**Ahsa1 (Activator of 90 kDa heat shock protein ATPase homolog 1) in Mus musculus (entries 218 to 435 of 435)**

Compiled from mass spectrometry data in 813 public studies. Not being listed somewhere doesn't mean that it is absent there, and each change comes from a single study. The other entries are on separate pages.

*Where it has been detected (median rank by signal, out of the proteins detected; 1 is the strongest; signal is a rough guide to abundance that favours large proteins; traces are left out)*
- cortical cultures  #1000 of 4200 (1 study)
- cortical cultures (Mus musculus with Human alphaherpesvirus 1)  #1000 of 4100 (1 study)
- colon  #940 of 3400 (11 studies, middle half 890 to 1200)
- paw skin  #1300 of 6900 (2 studies, 1100 to 1600)
- gonadal white adipocytes  #1400 of 7600 (1 study)
- splenic CD4+ T cells  #660 of 1700 (1 study)
- granulosa cells  #920 of 3200 (1 study)
- blood basophils  #980 of 3700 (1 study)
- colon epithelial cells  #1100 of 4700 (5 studies, 580 to 2100)
- forepaw  #970 of 3500 (1 study)
- soleus muscle  #1100 of 4500 (6 studies, 280 to 1200)
- spinal cord stem cell cultures  #1200 of 4900 (1 study)
- rectus femoris muscle  #860 of 2700 (1 study)
- visceral adipose tissue  #1300 of 6300 (2 studies, 1300 to 1400)
- podocytes  #1200 of 5500 (2 studies, 870 to 1600)
- Paneth cells  #1100 of 4600 (1 study)
- pancreatic islets  #1300 of 5700 (6 studies, 1000 to 2900)
- bone marrow-derived macrophages (Mus musculus with Mycobacterium avium)  #780 of 2100 (1 study)
- ileum (Mus musculus with Schistosoma mansoni)  #560 of 1100 (1 study)
- lung  #1200 of 5000 (21 studies, middle half 850 to 1400)
- aorta  #1100 of 4000 (4 studies, 580 to 1100)
- left ventricle  #1200 of 4700 (6 studies, 830 to 1300)
- sublingual gland  #1100 of 3900 (1 study)
- submandibular gland  #1100 of 3900 (1 study)
- gastrocnemius muscle  #960 of 3100 (6 studies, 840 to 1200)
- cortical thymic epithelial cells  #940 of 2900 (1 study)
- alveolar macrophages  #1100 of 4000 (1 study)
- induced regulatory T cells  #1100 of 3800 (1 study)
- proximal colon  #1400 of 5900 (1 study)
- bone marrow stromal cells  #500 of 800 (1 study)
- hippocampal slice culture  #760 of 1800 (1 study)
- bone marrow-derived dendritic cells  #1000 of 3200 (1 study)
- distal colon  #1400 of 6000 (1 study)
- brain endothelial cells  #1200 of 4300 (5 studies, 1200 to 1700)
- Paneth cells (Mus musculus with Salmonella enterica)  #1200 of 4600 (1 study)
- marginal zone B cells  #1300 of 4900 (1 study)
- splenic marginal zone B cells  #1300 of 4900 (1 study)
- epididymal white adipose tissue  #1400 of 5500 (4 studies, 1200 to 1500)
- neural retina  #1500 of 6200 (2 studies, 1400 to 1500)
- TtT/GF cells  #830 of 2000 (1 study)
- kidney  #1400 of 5200 (23 studies, middle half 1100 to 1600)
- subcutaneous adipose tissue  #1500 of 6200 (2 studies, 1400 to 1600)
- skeletal muscle  #1100 of 3300 (15 studies, middle half 880 to 1400)
- heart  #1200 of 3800 (30 studies, middle half 970 to 1300)
- monocytic MDSCs  #820 of 1900 (1 study)
- blood plasma  #840 of 1900 (2 studies, 700 to 970)
- motor cortex  #870 of 2100 (1 study)
- dorsal root ganglion macrophages  #830 of 1900 (1 study)
- intestinal epithelial cells  #1600 of 7300 (1 study)
- retina  #1300 of 4500 (10 studies, middle half 1100 to 1600)
- tibialis anterior muscle  #870 of 2000 (3 studies, 830 to 1100)
- nucleus accumbens  #810 of 1700 (4 studies, 630 to 960)
- cardiomyocytes  #830 of 1800 (3 studies, 570 to 990)
- right ventricle  #1400 of 4800 (4 studies, 870 to 1400)
- primary myoblasts  #1400 of 5000 (2 studies, 1200 to 1600)
- type II pneumocytes  #790 of 1600 (1 study)
- muscle satellite cells  #1000 of 2700 (1 study)
- intestine  #1700 of 7600 (3 studies, 1000 to 1800)
- lymph node fibroblastic reticular cells  #1000 of 2800 (1 study)
- peritoneal mast cells  #1400 of 4700 (1 study)
- GT1-7 cells  #1200 of 3700 (1 study)
- ventral mesencephalon  #780 of 1500 (1 study)
- small intestine epithelium  #1400 of 4200 (2 studies, 1300 to 1400)
- medial forebrain bundle  #800 of 1500 (1 study)
- peritoneal exudate cells  #1500 of 4700 (1 study)
- astrocytes  #1800 of 6800 (2 studies, 1400 to 2100)
- cortical projection neurons  #810 of 1400 (1 study)
- muscle-tendon junction  #1300 of 3400 (1 study)
- skin  #1100 of 2600 (4 studies, 1000 to 1300)
- cardiac endothelial cells  #1000 of 2100 (1 study)
- colon (Mus musculus with Citrobacter rodentium)  #1500 of 4700 (1 study)
- lung tumor-derived cells  #940 of 1800 (1 study)
- ileum  #890 of 1600 (3 studies, 590 to 1400)
- colon crypt stem cells  #900 of 1600 (1 study)
- kidney medullary cells  #1500 of 4200 (1 study)
- splenic red pulp macrophages  #1800 of 6400 (1 study)
- saliva  #1200 of 2700 (1 study)
- liver endothelial cells  #1500 of 4100 (1 study)
- RIL-175 cells  #1000 of 1900 (1 study)
- prostate  #1300 of 3100 (2 studies, 1000 to 1600)
- primary hepatocytes  #1700 of 4900 (2 studies, 1200 to 2100)
- glomerulus  #1500 of 4200 (5 studies, 1100 to 2400)
- tendon  #1400 of 3600 (1 study)
- heart infarct border zone  #1300 of 2900 (1 study)
- caudate putamen  #930 of 1500 (1 study)
- aortic root  #1200 of 2400 (1 study)
- intestinal crypts  #1500 of 3800 (2 studies, 1100 to 1900)
- circle of Willis  #1500 of 4000 (1 study)
- cortical GFP-negative cells  #1600 of 3900 (2 studies, 1400 to 1700)
- colon absorptive progenitor cells  #1000 of 1600 (1 study)
- triceps brachii muscle  #1100 of 2000 (1 study)
- glomerular endothelial cells  #1600 of 4000 (1 study)
- liver sinusoidal endothelial cells  #2200 of 6500 (1 study)
- kidney (Mus musculus with Mouse kidney parvovirus)  #1300 of 2100 (1 study)
- sperm  #2000 of 4600 (2 studies, 2000 to 2100)
- mesangial cells  #1800 of 3500 (1 study)
- KPK cells  #1900 of 3700 (1 study)
- ear dermis  #1400 of 2000 (1 study)
- medial prefrontal cortex  #1600 of 2400 (1 study)
- dentate gyrus  #2000 of 3800 (2 studies, 1700 to 2300)
- bone marrow-derived dendritic cells (Mus musculus with Murine coronavirus)  #1800 of 2600 (1 study)
- liver-recruited macrophages  #2400 of 4600 (1 study)
- colon epithelium (Mus musculus with Citrobacter rodentium)  #3100 of 6300 (1 study)
- mammary xenograft tumor (Homo sapiens with Mus musculus)  #5400 of 8100 (1 study)

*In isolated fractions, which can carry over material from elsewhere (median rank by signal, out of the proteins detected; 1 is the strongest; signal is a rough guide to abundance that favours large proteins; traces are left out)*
- hepatic stellate cells, cytosol  #31 of 3100 (1 study)
- hippocampus, cytosol  #250 of 7800 (1 study)
- E0771 LM2 cells, plasma membrane  #170 of 3300 (1 study)
- cerebral cortex, cytosol  #320 of 8200 (1 study)
- bone marrow, cytoplasm  #390 of 7300 (1 study)
- brain endothelial cells, extracellular vesicles  #360 of 4900 (1 study)
- hepatic stellate cells, membranes  #340 of 3900 (1 study)
- embryonic stem cells, cytosol  #330 of 3300 (1 study)
- mesothelial cells, cytosol  #370 of 4200 (1 study)
- C2C12 cells, cytoplasm  #530 of 6900 (1 study)
- small intestinal epithelial cells, cytosol  #480 of 4900 (1 study)
- epiblast stem cells, chromatin  #460 of 4000 (1 study)
- embryonic stem cells, nucleus  #480 of 4200 (1 study)
- cortical neuron neurites, neurites  #530 of 4500 (1 study)
- brain microvessels, microvascular fragments  #830 of 9100 (1 study)
- inferior colliculus, synaptosome-enriched P2 fraction  #600 of 4700 (1 study)
- Neuro-2a cells, soluble fraction  #330 of 1300 (1 study)
- MC38 cells, culture medium  #390 of 1800 (1 study)
- embryonic fibroblasts, cytoplasm  #430 of 2000 (1 study)
- gonadal white adipocytes, culture medium  #810 of 6900 (1 study)
- early differentiated embryonic stem cells, chromatin  #640 of 4200 (1 study)
- striatum, synaptosomes  #880 of 7800 (1 study)
- cortical neuron soma, soma  #760 of 5800 (1 study)
- cerebral cortex, synaptosomes  #810 of 6400 (2 studies, 790 to 830)
- liver, cytoplasm  #820 of 6600 (1 study)
- embryonic fibroblasts, culture medium  #480 of 2300 (2 studies, 290 to 680)
- heart left ventricle, soluble fraction  #650 of 3800 (1 study)
- cortical cultures, culture medium (Mus musculus with Human alphaherpesvirus 1)  #530 of 2600 (1 study)
- pancreatic cancer cells, culture medium  #560 of 2800 (1 study)
- mesothelial cells, membranes  #650 of 3700 (1 study)
- hippocampus, synaptosomes  #760 of 5000 (3 studies, 580 to 830)
- stem cells, chromatin  #710 of 4300 (1 study)
- cancer-associated fibroblasts, culture medium  #630 of 3400 (1 study)
- gastrocnemius muscle, soluble fraction  #720 of 4300 (1 study)
- liver, extracellular matrix  #580 of 2800 (1 study)
- fibroblasts, culture medium  #490 of 1900 (2 studies, 370 to 610)
- primary myoblasts, cytoplasm  #700 of 3800 (1 study)
- liver, post-nuclear supernatant  #700 of 3800 (1 study)
- lung, nuclear extract  #1000 of 7400 (1 study)
- MH-S cells, extracellular vesicles  #800 of 4300 (1 study)
- skeletal muscle, soluble fraction  #700 of 3100 (1 study)
- iKras PDAC cells, OOPS organic phase  #670 of 2800 (1 study)
- bone marrow neutrophils, neutrophil extracellular traps  #870 of 4600 (1 study)
- spinal cord, insoluble fraction  #810 of 3800 (1 study)
- cortical cultures, culture medium  #670 of 2500 (1 study)
- frontal cortex, synaptosomes  #740 of 3000 (1 study)
- astrocytes, culture medium  #830 of 3400 (1 study)
- cerebral cortex, synaptoneurosomes  #1300 of 8600 (1 study)
- embryonic stem cells, chromatin  #860 of 3500 (3 studies, 570 to 1500)
- liver, nuclear extract  #1200 of 6500 (1 study)
- brain and spinal cord, myelin  #1000 of 4400 (1 study)
- iKras PDAC cells, RNA-bound proteins (OOPS interface)  #780 of 2600 (1 study)
- bone marrow neutrophils, neutrophil extracellular traps (Mus musculus with SFTS virus)  #1000 of 4200 (1 study)
- heart, membranes  #1100 of 4900 (1 study)
- kidney, nuclear extract  #1400 of 7200 (1 study)
- synaptosomes  #880 of 3000 (1 study)
- embryonic stem cells, mitotic chromosomes  #900 of 3100 (1 study)
- brain, extracellular vesicles  #1100 of 3700 (1 study)
- brain, synaptoneurosomes  #1200 of 4300 (1 study)
- bone marrow, membranes  #1900 of 8500 (1 study)
- pluripotent stem cells, chromatin  #1600 of 5600 (1 study)

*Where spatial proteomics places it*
- cytosol  E14TG2a cells, RAW264.7 cells

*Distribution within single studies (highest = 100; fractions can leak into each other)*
- 2-cell embryo 100, metaphase II oocytes 93, germinal vesicle oocytes 89, 1-cell embryo 88, down to blastocyst 38
- brain 100, liver 84, kidney 54
- thymus 100, spleen 48, lung 11, kidney 3
- late 2-cell embryo 100, MII oocytes 99, 4-cell embryo 98, late 1-cell embryo 86, down to blastocyst 45
- BV-2 cells 100, cultured microglia 30, microglia 16
- brain 100, bone marrow 93, spleen 81, liver 66, down to heart 29
- dorsal spinal cord 100, sciatic nerve 96, dorsal root ganglion 74, paw skin 33
- fractions of neural stem cells: cytosol 100, whole 68, nucleus 11
- fractions of 4T1 cells: blebbisomes 100, large extracellular vesicles 95, 2800 g pellet 51, small extracellular vesicles 47, down to motile vesicles 32

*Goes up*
- LPS + IL-4 stimulation vs naive [primary B cells from mouse lymph nodes, activated in culture]: 2x (n=3)
- activated vs naive [primary B cells from mouse lymph nodes]: 2.1x (n=3)
- LPS and IL-4 (24 h) vs naive [CD19+ B cells sorted from lymph nodes of adult C57BL/6 mice]: 1.8x (n=3)
- anti-CD40 + IL-4 (40 h) vs naive [B cells purified from lymph nodes of adult C57BL/6 mice]: 1.5x (n=3)
- anti-IgM (40 h) vs naive [B cells purified from lymph nodes of adult C57BL/6 mice]: 1.8x (n=3)
- anti-IgM + anti-CD40 (40 h) vs naive [B cells purified from lymph nodes of adult C57BL/6 mice]: 2x (n=3)
- anti-IgM + anti-CD40 + IL-4 (40 h) vs naive [B cells purified from lymph nodes of adult C57BL/6 mice]: 1.9x (n=3)
- anti-IgM + IL-4 (40 h) vs naive [B cells purified from lymph nodes of adult C57BL/6 mice]: 1.6x (n=3)
- day 3 vs day 0 of reprogramming, wild-type [mouse embryonic fibroblasts and early iPSC colonies during reprogramming with Yamanaka factors]: 1.8x (n=3)
- day 3 vs day 0 of reprogramming, CYLD-deficient [mouse embryonic fibroblasts and early iPSC colonies during reprogramming with Yamanaka factors]: 1.8x (n=3)
- heterozygous Chchd10 mutant knock-in vs wild type [heart tissue of mice]: 1.4x (n=4)
- ethanol vs untreated, in wild-type cells [mouse kidney medullary (KM) cells]: 1.6x (n=3)
- 24 h activation with anti-CD3/CD28 vs resting, young mice [naive CD4+ T cells purified from spleens of mice]: 1.5x (n=3)
- postnatal day 5 vs day 2 [oocytes isolated from mouse ovaries]: 2.6x (n=6)
- postnatal day 15 vs day 10 [oocytes isolated from mouse ovaries]: 1.7x (n=6)
- proximal tubule megalin deletion vs Cre-negative control, before cardiac arrest and CPR [24 h urine collections from adult LRP2(fl/fl);apoE-Cre mice]: 4.5x (n=2)

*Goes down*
- blastocyst vs full-grown oocyte [blastocysts from C57BL/6J female x PWK/PhJ male mice, cultured in vitro from 8-cell embryos vs full-grown oocytes of C57BL/6J female mice]: 2.9x (n=2)
- mTOR inhibitor (5 days) vs normal E4.5 [single pre-implantation mouse embryos]: 1.9x (n=4)
- M1 polarisation vs M0, wild-type macrophages [conditioned medium (secretome) of cultured wild-type mouse bone marrow-derived macrophages]: 2.1x (n=4)
- CYLD-deficient vs wild-type, day 3 of reprogramming [mouse embryonic fibroblasts and early iPSC colonies during reprogramming with Yamanaka factors]: 2x (n=3)
- CYLD-deficient vs wild-type, day 4 of reprogramming [mouse embryonic fibroblasts and early iPSC colonies during reprogramming with Yamanaka factors]: 2.1x (n=3)
- K6W-Ub transgenic vs wild type, at postnatal day 1 [whole lenses of postnatal day 1 C57BL/6J mice]: 1.3x (n=3)
- Ndufs4 knockout vs non-targeting control [allograft tumors of mouse melanoma cells grown in C57BL/6 mice]: 1.3x (n=4)
- 4F mini-oocytes (day 21) vs in vivo fully grown oocytes [oocyte-like cells (mini-oocytes) induced in culture from mouse embryonic stem cells vs fully grown oocytes collected from ovaries of mice]: 3.9x (n=3)
- 8F mini-oocytes (day 21) vs in vivo fully grown oocytes [oocyte-like cells (mini-oocytes) induced in culture from mouse embryonic stem cells vs fully grown oocytes collected from ovaries of mice]: 4.2x (n=3)
- zygotene vs leptotene spermatocytes [sorted male germ cells from mouse testis]: 1.7x (n=3)

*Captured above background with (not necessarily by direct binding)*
- TUBA4A pull-down vs GFP alone [affinity pull-downs from cultured mouse cells]: 2.4x (n=8)
- Advillin-Cre TurboID vs Cre-negative control, both given biotin water [streptavidin pull-downs from plantar paw skin of adult mice fed biotin water]: 3.1x (n=9)

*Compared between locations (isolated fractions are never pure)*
- MoVes vs large EVs [extracellular vesicles from mouse 4T1 breast cancer cells]: 3.4x lower (n=3)
- brain capillary fraction vs whole brain lysate [Mus musculus]: 4.7x lower (n=4)
- isolated brain endothelial cells vs full brain tissue [Mus musculus]: 1.8x lower (n=4)
- GFP-positive interneurons vs GFP-negative cells, both sham [Mus musculus]: 2.2x higher (n=6)
- kidney vs brain [Mus musculus]: 1.9x lower (n=2)
- kidney vs brain [Mus musculus]: 1.5x lower (n=2)
- kidney vs liver, ZT10 [Mus musculus nuclear extract]: 2.6x lower (n=3)
- left atrium vs left ventricle [heart tissue of mice]: 1.6x higher (n=3)
- lung vs liver, ZT10 [Mus musculus nuclear extract]: 2.1x lower (n=3)
- nucleus vs whole cell input [mouse neural stem cells]: 6.2x lower (n=4)
- nucleus vs cytosol [mouse neural stem cells]: 9.3x lower (n=4)
- epithelial cell-enriched fraction vs whole jejunum tissue [Mus musculus]: 1.9x lower (n=9)
- exosomes vs parental cell lysate [Mus musculus T-cell blasts]: 2.1x lower (n=3)
- thymus vs spleen [Mus musculus]: 1.8x higher (n=3)

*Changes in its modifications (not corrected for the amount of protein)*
- Y322 phosphotyrosine (Q8BK64): Fgfr2 lacking exon 18 vs full-length Fgfr2 [mouse NMuMG mammary epithelial cells stably expressing the indicated construct]: 1.5x higher (n=3)